## Homo sapiens HEPACAM2, HEPACAM family member 2 [A8MVW5]

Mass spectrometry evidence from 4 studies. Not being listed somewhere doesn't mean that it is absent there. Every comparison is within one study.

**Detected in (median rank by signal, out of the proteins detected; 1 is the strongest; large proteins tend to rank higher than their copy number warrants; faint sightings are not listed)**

stem cell-derived islets — #1900 of 4700 (1 study)

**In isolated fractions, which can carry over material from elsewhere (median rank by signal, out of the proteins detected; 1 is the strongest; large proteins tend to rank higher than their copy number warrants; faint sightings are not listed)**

NCI-H2081 cells, culture medium — #270 of 1400 (1 study)

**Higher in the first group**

signet ring carcinoma cells vs non-cancerous epithelial cells [laser-microdissected cells from formalin-fixed prostate tissue of a patient with signet ring cell carcinoma]: quantified only in signet ring cells (n=3)

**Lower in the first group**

iPSC 201B7 vs parental dermal fibroblasts [human induced pluripotent stem cells 201B7 vs human dermal fibroblasts HDF1388 in culture]: quantified only in Fibroblasts (n=3)